Title: ytkA Uncharacterized protein YtkA, Bacillus subtilis

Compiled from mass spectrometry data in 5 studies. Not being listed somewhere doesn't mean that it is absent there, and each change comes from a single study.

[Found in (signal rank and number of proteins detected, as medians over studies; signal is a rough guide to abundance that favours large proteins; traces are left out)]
  pellicle biofilm [rank 1300 of 2500 (1 study)]
  cultured cells [rank 1100 of 1600 (3 studies, 630 to 1200)]

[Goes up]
  3% ethanol (60 min) vs untreated [Bacillus subtilis PY79 wild-type cells]: 1.7-fold (n=3)
  transition phase vs late exponential phase, wild type [Bacillus subtilis 168 cells grown in LB]: 13-fold (n=4)
  transition phase vs late exponential phase, ymcA deletion [Bacillus subtilis 168 cells grown in LB]: 2.6-fold (n=4)